# APZ42_032292 – Ryanodine receptor, Daphnia magna

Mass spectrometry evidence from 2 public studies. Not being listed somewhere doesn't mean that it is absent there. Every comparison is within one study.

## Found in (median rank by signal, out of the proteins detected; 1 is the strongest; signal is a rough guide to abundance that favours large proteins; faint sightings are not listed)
- gut  rank 960 of 5000 (1 study)
- whole organism  rank 960 of 2300 (1 study)
- whole body  rank 1700 of 4400 (1 study)